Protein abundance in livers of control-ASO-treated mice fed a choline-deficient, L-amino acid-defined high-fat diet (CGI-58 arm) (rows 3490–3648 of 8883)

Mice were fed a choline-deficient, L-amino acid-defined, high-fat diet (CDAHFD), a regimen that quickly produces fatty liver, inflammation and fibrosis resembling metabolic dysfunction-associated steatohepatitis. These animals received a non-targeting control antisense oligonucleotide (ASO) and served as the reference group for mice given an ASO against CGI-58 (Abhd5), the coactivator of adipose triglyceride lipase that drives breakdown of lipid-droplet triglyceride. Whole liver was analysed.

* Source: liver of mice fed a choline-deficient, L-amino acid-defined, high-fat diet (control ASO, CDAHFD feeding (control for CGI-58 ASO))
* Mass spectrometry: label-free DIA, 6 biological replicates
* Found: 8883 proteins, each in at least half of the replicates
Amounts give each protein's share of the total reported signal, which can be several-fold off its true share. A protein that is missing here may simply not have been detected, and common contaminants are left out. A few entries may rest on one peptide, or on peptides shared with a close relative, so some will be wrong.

{"rank": 3490, "symbol": "Snx17", "protein name": "Sorting nexin-17", "share (ppm)": 12, "seen in": "6/6"}
{"rank": 3491, "symbol": "Aif1", "protein name": "Allograft inflammatory factor 1", "share (ppm)": 12, "seen in": "6/6"}
{"rank": 3492, "symbol": "Polr2e", "protein name": "DNA-directed RNA polymerases I, II, and III subunit RPABC1", "share (ppm)": 12, "seen in": "6/6"}
{"rank": 3493, "symbol": "Slc35b1", "protein name": "Solute carrier family 35 member B1", "share (ppm)": 12, "seen in": "6/6"}
{"rank": 3494, "symbol": "Larp7", "protein name": "La-related protein 7", "share (ppm)": 12, "seen in": "6/6"}
{"rank": 3495, "symbol": "Uqcr11", "protein name": "Cytochrome b-c1 complex subunit 10", "share (ppm)": 12, "seen in": "6/6"}
{"rank": 3496, "symbol": "Smarcb1", "protein name": "SWI/SNF-related matrix-associated actin-dependent regulator of chromatin subfamily B member 1", "share (ppm)": 12, "seen in": "6/6"}
{"rank": 3497, "symbol": "Lamc1", "protein name": "Laminin subunit gamma-1", "share (ppm)": 12, "seen in": "6/6"}
{"rank": 3498, "symbol": "Parp14", "protein name": "Protein mono-ADP-ribosyltransferase PARP14", "share (ppm)": 12, "seen in": "6/6"}
{"rank": 3499, "symbol": "Cog6", "protein name": "Conserved oligomeric Golgi complex subunit 6", "share (ppm)": 12, "seen in": "6/6"}
{"rank": 3500, "symbol": "Nek9", "protein name": "Serine/threonine-protein kinase Nek9", "share (ppm)": 12, "seen in": "6/6"}
{"rank": 3501, "symbol": "Elane", "protein name": "Neutrophil elastase", "share (ppm)": 12, "seen in": "6/6"}
{"rank": 3502, "symbol": "Rnf14", "protein name": "E3 ubiquitin-protein ligase RNF14", "share (ppm)": 12, "seen in": "6/6"}
{"rank": 3503, "symbol": "Spryd7", "protein name": "SPRY domain-containing protein 7", "share (ppm)": 12, "seen in": "6/6"}
{"rank": 3504, "symbol": "Bcl2l1", "protein name": "Bcl-2-like protein 1", "share (ppm)": 12, "seen in": "6/6"}
{"rank": 3505, "symbol": "Washc5", "protein name": "WASH complex subunit 5", "share (ppm)": 12, "seen in": "6/6"}
{"rank": 3506, "symbol": "Hnmt", "protein name": "Histamine N-methyltransferase", "share (ppm)": 12, "seen in": "6/6"}
{"rank": 3507, "symbol": "Fcer1g", "protein name": "High affinity immunoglobulin epsilon receptor subunit gamma", "share (ppm)": 12, "seen in": "6/6"}
{"rank": 3508, "symbol": "Tnc", "protein name": "Tenascin", "share (ppm)": 12, "seen in": "6/6"}
{"rank": 3509, "symbol": "Galc", "protein name": "Galactocerebrosidase", "share (ppm)": 12, "seen in": "6/6"}
{"rank": 3510, "symbol": "Kif13a", "protein name": "Kinesin-like protein KIF13A", "share (ppm)": 12, "seen in": "6/6"}
{"rank": 3511, "symbol": "Cdc73", "protein name": "Parafibromin", "share (ppm)": 12, "seen in": "6/6"}
{"rank": 3512, "symbol": "Serinc3", "protein name": "Serine incorporator 3", "share (ppm)": 12, "seen in": "6/6"}
{"rank": 3513, "symbol": "Gbp3", "protein name": "Guanylate-binding protein 3", "share (ppm)": 12, "seen in": "6/6"}
{"rank": 3514, "symbol": "Ubtf", "protein name": "Nucleolar transcription factor 1", "share (ppm)": 12, "seen in": "6/6"}
{"rank": 3515, "symbol": "Tbce", "protein name": "Tubulin-specific chaperone E", "share (ppm)": 12, "seen in": "6/6"}
{"rank": 3516, "symbol": "Ptk2", "protein name": "Focal adhesion kinase 1", "share (ppm)": 12, "seen in": "6/6"}
{"rank": 3517, "symbol": "Rmnd5a", "protein name": "E3 ubiquitin-protein ligase RMND5A", "share (ppm)": 12, "seen in": "6/6"}
{"rank": 3518, "symbol": "Bcam", "protein name": "Basal cell adhesion molecule", "share (ppm)": 12, "seen in": "6/6"}
{"rank": 3519, "symbol": "Arfgap3", "protein name": "ADP-ribosylation factor GTPase-activating protein 3", "share (ppm)": 12, "seen in": "6/6"}
{"rank": 3520, "symbol": "Dnajc5", "protein name": "DnaJ homolog subfamily C member 5", "share (ppm)": 12, "seen in": "6/6"}
{"rank": 3521, "symbol": "Alg10b", "protein name": "Dol-P-Glc:Glc(2)Man(9)GlcNAc(2)-PP-Dol alpha-1,2-glucosyltransferase", "share (ppm)": 12, "seen in": "6/6"}
{"rank": 3522, "symbol": "Mcm3", "protein name": "DNA replication licensing factor MCM3", "share (ppm)": 12, "seen in": "6/6"}
{"rank": 3523, "symbol": "Tmtc3", "protein name": "Protein O-mannosyl-transferase TMTC3", "share (ppm)": 12, "seen in": "6/6"}
{"rank": 3524, "symbol": "Wdr33", "protein name": "pre-mRNA 3' end processing protein WDR33", "share (ppm)": 12, "seen in": "6/6"}
{"rank": 3525, "symbol": "Elmo1", "protein name": "Engulfment and cell motility protein 1", "share (ppm)": 12, "seen in": "6/6"}
{"rank": 3526, "symbol": "Nup107", "protein name": "Nuclear pore complex protein Nup107", "share (ppm)": 12, "seen in": "6/6"}
{"rank": 3527, "symbol": "Acsl3", "protein name": "Fatty acid CoA ligase Acsl3", "share (ppm)": 12, "seen in": "6/6"}
{"rank": 3528, "symbol": "Nat10", "protein name": "RNA cytidine acetyltransferase", "share (ppm)": 12, "seen in": "6/6"}
{"rank": 3529, "symbol": "Tnpo2", "protein name": "Transportin-2", "share (ppm)": 12, "seen in": "6/6"}
{"rank": 3530, "symbol": "Nipsnap2", "protein name": "Protein NipSnap homolog 2", "share (ppm)": 12, "seen in": "6/6"}
{"rank": 3531, "symbol": "Emc6", "protein name": "ER membrane protein complex subunit 6", "share (ppm)": 12, "seen in": "6/6"}
{"rank": 3532, "symbol": "Pglyrp2", "protein name": "N-acetylmuramoyl-L-alanine amidase", "share (ppm)": 12, "seen in": "6/6"}
{"rank": 3533, "symbol": "Strn3", "protein name": "Striatin-3", "share (ppm)": 12, "seen in": "6/6"}
{"rank": 3534, "symbol": "Cd300lg", "protein name": "CMRF35-like molecule 9", "share (ppm)": 12, "seen in": "6/6"}
{"rank": 3535, "symbol": "Alkbh5", "protein name": "RNA demethylase ALKBH5", "share (ppm)": 12, "seen in": "6/6"}
{"rank": 3536, "symbol": "Jtb", "protein name": "Protein JTB", "share (ppm)": 12, "seen in": "6/6"}
{"rank": 3537, "symbol": "Rnf114", "protein name": "E3 ubiquitin-protein ligase RNF114", "share (ppm)": 12, "seen in": "6/6"}
{"rank": 3538, "symbol": "Lifr", "protein name": "Leukemia inhibitory factor receptor", "share (ppm)": 12, "seen in": "6/6"}
{"rank": 3539, "symbol": "Gnl3", "protein name": "Guanine nucleotide-binding protein-like 3", "share (ppm)": 12, "seen in": "6/6"}
{"rank": 3540, "symbol": "Adck5", "protein name": "Uncharacterized aarF domain-containing protein kinase 5", "share (ppm)": 12, "seen in": "6/6"}
{"rank": 3541, "symbol": "St6gal1", "protein name": "Beta-galactoside alpha-2,6-sialyltransferase 1", "share (ppm)": 12, "seen in": "6/6"}
{"rank": 3542, "symbol": "Cdkn2aip", "protein name": "CDKN2A-interacting protein", "share (ppm)": 12, "seen in": "6/6"}
{"rank": 3543, "symbol": "Ipo9", "protein name": "Importin-9", "share (ppm)": 12, "seen in": "6/6"}
{"rank": 3544, "symbol": "Nubpl", "protein name": "Iron-sulfur cluster transfer protein NUBPL", "share (ppm)": 12, "seen in": "6/6"}
{"rank": 3545, "symbol": "Tcf25", "protein name": "Ribosome quality control complex subunit TCF25", "share (ppm)": 12, "seen in": "6/6"}
{"rank": 3546, "symbol": "Stx18", "protein name": "Syntaxin-18", "share (ppm)": 12, "seen in": "6/6"}
{"rank": 3547, "symbol": "Timm17b", "protein name": "Mitochondrial import inner membrane translocase subunit Tim17-B", "share (ppm)": 12, "seen in": "4/6"}
{"rank": 3548, "symbol": "Cdh5", "protein name": "Cadherin-5", "share (ppm)": 12, "seen in": "6/6"}
{"rank": 3549, "symbol": "Ppbp", "protein name": "Chemokine subfamily B Cys-X-Cys", "share (ppm)": 12, "seen in": "6/6"}
{"rank": 3550, "symbol": "Actr10", "protein name": "Actin-related protein 10", "share (ppm)": 12, "seen in": "6/6"}
{"rank": 3551, "symbol": "Dpagt1", "protein name": "UDP-N-acetylglucosamine--dolichyl-phosphate N-acetylglucosaminephosphotransferase", "share (ppm)": 12, "seen in": "6/6"}
{"rank": 3552, "symbol": "Amfr", "protein name": "E3 ubiquitin-protein ligase AMFR", "share (ppm)": 12, "seen in": "6/6"}
{"rank": 3553, "symbol": "Bcas2", "protein name": "Pre-mRNA-splicing factor SPF27", "share (ppm)": 12, "seen in": "6/6"}
{"rank": 3554, "symbol": "Clptm1l", "protein name": "Lipid scramblase CLPTM1L", "share (ppm)": 12, "seen in": "6/6"}
{"rank": 3555, "symbol": "Aars2", "protein name": "Alanine--tRNA ligase, mitochondrial", "share (ppm)": 12, "seen in": "6/6"}
{"rank": 3556, "symbol": "Upf2", "protein name": "Regulator of nonsense transcripts 2", "share (ppm)": 12, "seen in": "6/6"}
{"rank": 3557, "symbol": "Fam83h", "protein name": "Protein FAM83H", "share (ppm)": 12, "seen in": "6/6"}
{"rank": 3558, "symbol": "Gucy1b1", "protein name": "Guanylate cyclase soluble subunit beta-1", "share (ppm)": 12, "seen in": "6/6"}
{"rank": 3559, "symbol": "Tmem160", "protein name": "Transmembrane protein 160", "share (ppm)": 12, "seen in": "6/6"}
{"rank": 3560, "symbol": "Shc1", "protein name": "SHC-transforming protein 1", "share (ppm)": 12, "seen in": "6/6"}
{"rank": 3561, "symbol": "Ddx27", "protein name": "Probable ATP-dependent RNA helicase DDX27", "share (ppm)": 12, "seen in": "6/6"}
{"rank": 3562, "symbol": "Pvr", "protein name": "Poliovirus receptor", "share (ppm)": 12, "seen in": "6/6"}
{"rank": 3563, "symbol": "Hip1/Hip1r", "protein name": "Huntingtin-interacting protein 1", "share (ppm)": 12, "seen in": "6/6"}
{"rank": 3564, "symbol": "Thoc5", "protein name": "THO complex subunit 5 homolog", "share (ppm)": 12, "seen in": "6/6"}
{"rank": 3565, "symbol": "Bloc1s4", "protein name": "Biogenesis of lysosome-related organelles complex 1 subunit 4", "share (ppm)": 12, "seen in": "6/6"}
{"rank": 3566, "symbol": "Ppp2r2d", "protein name": "Serine/threonine-protein phosphatase 2A 55 kDa regulatory subunit B delta isoform", "share (ppm)": 12, "seen in": "6/6"}
{"rank": 3567, "symbol": "Snx18", "protein name": "Sorting nexin-18", "share (ppm)": 12, "seen in": "6/6"}
{"rank": 3568, "symbol": "Wdr48", "protein name": "WD repeat-containing protein 48", "share (ppm)": 12, "seen in": "6/6"}
{"rank": 3569, "symbol": "Pgap1", "protein name": "GPI inositol-deacylase", "share (ppm)": 12, "seen in": "6/6"}
{"rank": 3570, "symbol": "Rap1gds1", "protein name": "Rap1 GTPase-GDP dissociation stimulator 1", "share (ppm)": 12, "seen in": "6/6"}
{"rank": 3571, "symbol": "Gatb", "protein name": "Glutamyl-tRNA(Gln) amidotransferase subunit B, mitochondrial", "share (ppm)": 12, "seen in": "6/6"}
{"rank": 3572, "symbol": "Plekha7", "protein name": "Pleckstrin homology domain-containing family A member 7", "share (ppm)": 12, "seen in": "6/6"}
{"rank": 3573, "symbol": "Ganc", "protein name": "Neutral alpha-glucosidase C", "share (ppm)": 11, "seen in": "6/6"}
{"rank": 3574, "symbol": "B4galt1", "protein name": "Beta-1,4-galactosyltransferase 1", "share (ppm)": 11, "seen in": "6/6"}
{"rank": 3575, "symbol": "Vsig4", "protein name": "V-set and immunoglobulin domain containing 4", "share (ppm)": 11, "seen in": "6/6"}
{"rank": 3576, "symbol": "Mtres1", "protein name": "Mitochondrial transcription rescue factor 1", "share (ppm)": 11, "seen in": "6/6"}
{"rank": 3577, "symbol": "Pdcl3", "protein name": "Phosducin-like protein 3", "share (ppm)": 11, "seen in": "6/6"}
{"rank": 3578, "symbol": "Hccs", "protein name": "Holocytochrome c-type synthase", "share (ppm)": 11, "seen in": "6/6"}
{"rank": 3579, "symbol": "Mff", "protein name": "Mitochondrial fission factor", "share (ppm)": 11, "seen in": "6/6"}
{"rank": 3580, "symbol": "Cdc123", "protein name": "Translation initiation factor eIF2 assembly protein", "share (ppm)": 11, "seen in": "6/6"}
{"rank": 3581, "symbol": "Heatr1", "protein name": "HEAT repeat-containing protein 1", "share (ppm)": 11, "seen in": "6/6"}
{"rank": 3582, "symbol": "Scaf8/Scaf4", "protein name": "SR-related and CTD-associated factor 8", "share (ppm)": 11, "seen in": "6/6"}
{"rank": 3583, "symbol": "Ankrd17", "protein name": "Ankyrin repeat domain-containing protein 17", "share (ppm)": 11, "seen in": "6/6"}
{"rank": 3584, "symbol": "Polr2b", "protein name": "DNA-directed RNA polymerase II subunit RPB2", "share (ppm)": 11, "seen in": "6/6"}
{"rank": 3585, "symbol": "Pds5b", "protein name": "Sister chromatid cohesion protein PDS5 homolog B", "share (ppm)": 11, "seen in": "6/6"}
{"rank": 3586, "symbol": "Ube3c", "protein name": "Ubiquitin-protein ligase E3C", "share (ppm)": 11, "seen in": "6/6"}
{"rank": 3587, "symbol": "Cox17", "protein name": "Cytochrome c oxidase copper chaperone", "share (ppm)": 11, "seen in": "6/6"}
{"rank": 3588, "symbol": "Pik3c2a", "protein name": "Phosphatidylinositol 4-phosphate 3-kinase C2 domain-containing subunit alpha", "share (ppm)": 11, "seen in": "6/6"}
{"rank": 3589, "symbol": "Rragb/Rraga", "protein name": "Ras-related GTP-binding protein B", "share (ppm)": 11, "seen in": "6/6"}
{"rank": 3590, "symbol": "Cul4b", "protein name": "Cullin-4B", "share (ppm)": 11, "seen in": "6/6"}
{"rank": 3591, "symbol": "Me2", "protein name": "NAD-dependent malic enzyme, mitochondrial", "share (ppm)": 11, "seen in": "6/6"}
{"rank": 3592, "symbol": "Abhd10", "protein name": "Palmitoyl-protein thioesterase ABHD10, mitochondrial", "share (ppm)": 11, "seen in": "6/6"}
{"rank": 3593, "symbol": "Vasp", "protein name": "Vasodilator-stimulated phosphoprotein", "share (ppm)": 11, "seen in": "6/6"}
{"rank": 3594, "symbol": "Zfr", "protein name": "Zinc finger RNA-binding protein", "share (ppm)": 11, "seen in": "6/6"}
{"rank": 3595, "symbol": "Gsk3a", "protein name": "Glycogen synthase kinase-3 alpha", "share (ppm)": 11, "seen in": "6/6"}
{"rank": 3596, "symbol": "Smarcd2", "protein name": "SWI/SNF-related matrix-associated actin-dependent regulator of chromatin subfamily D member 2", "share (ppm)": 11, "seen in": "6/6"}
{"rank": 3597, "symbol": "GOLGA7B/Golga7", "protein name": "Golgin subfamily A member 7B", "share (ppm)": 11, "seen in": "6/6"}
{"rank": 3598, "symbol": "Kif1c", "protein name": "Kinesin-like protein KIF1C", "share (ppm)": 11, "seen in": "6/6"}
{"rank": 3599, "symbol": "Dars2", "protein name": "Aspartate--tRNA ligase, mitochondrial", "share (ppm)": 11, "seen in": "6/6"}
{"rank": 3600, "symbol": "Cd302", "protein name": "CD302 antigen", "share (ppm)": 11, "seen in": "6/6"}
{"rank": 3601, "symbol": "Dnajc30", "protein name": "DnaJ homolog subfamily C member 30, mitochondrial", "share (ppm)": 11, "seen in": "6/6"}
{"rank": 3602, "symbol": "Cog1", "protein name": "Conserved oligomeric Golgi complex subunit 1", "share (ppm)": 11, "seen in": "6/6"}
{"rank": 3603, "symbol": "Uck1", "protein name": "Uridine-cytidine kinase 1", "share (ppm)": 11, "seen in": "6/6"}
{"rank": 3604, "symbol": "Snrpc", "protein name": "U1 small nuclear ribonucleoprotein C", "share (ppm)": 11, "seen in": "6/6"}
{"rank": 3605, "symbol": "Nmrk1", "protein name": "Nicotinamide riboside kinase 1", "share (ppm)": 11, "seen in": "6/6"}
{"rank": 3606, "symbol": "Fbxo21", "protein name": "F-box only protein 21", "share (ppm)": 11, "seen in": "6/6"}
{"rank": 3607, "symbol": "Birc6", "protein name": "Dual E2 ubiquitin-conjugating enzyme/E3 ubiquitin-protein ligase BIRC6", "share (ppm)": 11, "seen in": "6/6"}
{"rank": 3608, "symbol": "Thoc6", "protein name": "THO complex subunit 6 homolog", "share (ppm)": 11, "seen in": "6/6"}
{"rank": 3609, "symbol": "Twf2", "protein name": "Twinfilin-2", "share (ppm)": 11, "seen in": "6/6"}
{"rank": 3610, "symbol": "Nub1", "protein name": "NEDD8 ultimate buster 1", "share (ppm)": 11, "seen in": "6/6"}
{"rank": 3611, "symbol": "Cnot9", "protein name": "CCR4-NOT transcription complex subunit 9", "share (ppm)": 11, "seen in": "6/6"}
{"rank": 3612, "symbol": "Gatd1", "protein name": "Glutamine amidotransferase-like class 1 domain-containing protein 1", "share (ppm)": 11, "seen in": "6/6"}
{"rank": 3613, "symbol": "Skic2", "protein name": "Superkiller complex protein 2", "share (ppm)": 11, "seen in": "6/6"}
{"rank": 3614, "symbol": "Bco2", "protein name": "Carotenoid-cleaving dioxygenase, mitochondrial", "share (ppm)": 11, "seen in": "6/6"}
{"rank": 3615, "symbol": "Rint1", "protein name": "RAD50-interacting protein 1", "share (ppm)": 11, "seen in": "6/6"}
{"rank": 3616, "symbol": "Rab8a", "protein name": "Ras-related protein Rab-8A", "share (ppm)": 11, "seen in": "6/6"}
{"rank": 3617, "symbol": "Mark2", "protein name": "Serine/threonine-protein kinase MARK2", "share (ppm)": 11, "seen in": "6/6"}
{"rank": 3618, "symbol": "Rab17", "protein name": "Ras-related protein Rab-17", "share (ppm)": 11, "seen in": "6/6"}
{"rank": 3619, "symbol": "Ncald", "protein name": "Neurocalcin-delta", "share (ppm)": 11, "seen in": "6/6"}
{"rank": 3620, "symbol": "Edc4", "protein name": "Enhancer of mRNA-decapping protein 4", "share (ppm)": 11, "seen in": "6/6"}
{"rank": 3621, "symbol": "Renbp", "protein name": "N-acylglucosamine 2-epimerase", "share (ppm)": 11, "seen in": "6/6"}
{"rank": 3622, "symbol": "Otud6b", "protein name": "Deubiquitinase OTUD6B", "share (ppm)": 11, "seen in": "6/6"}
{"rank": 3623, "symbol": "Exoc2", "protein name": "Exocyst complex component 2", "share (ppm)": 11, "seen in": "6/6"}
{"rank": 3624, "symbol": "Scrib", "protein name": "Protein scribble homolog", "share (ppm)": 11, "seen in": "6/6"}
{"rank": 3625, "symbol": "Ccdc6", "protein name": "Coiled-coil domain-containing protein 6", "share (ppm)": 11, "seen in": "6/6"}
{"rank": 3626, "symbol": "Coa6", "protein name": "Cytochrome c oxidase assembly factor 6 homolog", "share (ppm)": 11, "seen in": "6/6"}
{"rank": 3627, "symbol": "Ltn1", "protein name": "E3 ubiquitin-protein ligase listerin", "share (ppm)": 11, "seen in": "6/6"}
{"rank": 3628, "symbol": "Enoph1", "protein name": "Enolase-phosphatase E1", "share (ppm)": 11, "seen in": "6/6"}
{"rank": 3629, "symbol": "Slco2a1", "protein name": "Solute carrier organic anion transporter family member 2A1", "share (ppm)": 11, "seen in": "6/6"}
{"rank": 3630, "symbol": "Riok3", "protein name": "Serine/threonine-protein kinase RIO3", "share (ppm)": 11, "seen in": "6/6"}
{"rank": 3631, "symbol": "Tmem126a", "protein name": "Transmembrane protein 126A", "share (ppm)": 11, "seen in": "6/6"}
{"rank": 3632, "symbol": "Psmg2", "protein name": "Proteasome assembly chaperone 2", "share (ppm)": 11, "seen in": "6/6"}
{"rank": 3633, "symbol": "Itch", "protein name": "E3 ubiquitin-protein ligase Itchy", "share (ppm)": 11, "seen in": "6/6"}
{"rank": 3634, "symbol": "Pggt1b", "protein name": "Geranylgeranyl transferase type-1 subunit beta", "share (ppm)": 11, "seen in": "6/6"}
{"rank": 3635, "symbol": "Pum1", "protein name": "Pumilio homolog 1", "share (ppm)": 11, "seen in": "6/6"}
{"rank": 3636, "symbol": "Stam", "protein name": "Signal transducing adapter molecule 1", "share (ppm)": 11, "seen in": "6/6"}
{"rank": 3637, "symbol": "Washc2", "protein name": "WASH complex subunit 2", "share (ppm)": 11, "seen in": "6/6"}
{"rank": 3638, "symbol": "Ascc1", "protein name": "Activating signal cointegrator 1 complex subunit 1", "share (ppm)": 11, "seen in": "6/6"}
{"rank": 3639, "symbol": "Gng12", "protein name": "Guanine nucleotide-binding protein G(I)/G(S)/G(O) subunit gamma-12", "share (ppm)": 11, "seen in": "6/6"}
{"rank": 3640, "symbol": "Ckap4", "protein name": "Cytoskeleton-associated protein 4", "share (ppm)": 11, "seen in": "6/6"}
{"rank": 3641, "symbol": "Man2c1", "protein name": "Alpha-mannosidase 2C1", "share (ppm)": 11, "seen in": "6/6"}
{"rank": 3642, "symbol": "Map4k5", "protein name": "Mitogen-activated protein kinase kinase kinase kinase 5", "share (ppm)": 11, "seen in": "6/6"}
{"rank": 3643, "symbol": "Txndc11", "protein name": "Thioredoxin domain-containing protein 11", "share (ppm)": 11, "seen in": "6/6"}
{"rank": 3644, "symbol": "Strbp", "protein name": "Spermatid perinuclear RNA-binding protein", "share (ppm)": 11, "seen in": "6/6"}
{"rank": 3645, "symbol": "Mul1", "protein name": "Mitochondrial ubiquitin ligase activator of NFKB 1", "share (ppm)": 11, "seen in": "6/6"}
{"rank": 3646, "symbol": "Rapgef3/Rapgef4", "protein name": "Rap guanine nucleotide exchange factor 3", "share (ppm)": 11, "seen in": "6/6"}
{"rank": 3647, "symbol": "Nrbp2", "protein name": "Nuclear receptor-binding protein 2", "share (ppm)": 11, "seen in": "6/6"}
{"rank": 3648, "symbol": "Ddx25/Ddx19a", "protein name": "ATP-dependent RNA helicase DDX25", "share (ppm)": 11, "seen in": "6/6"}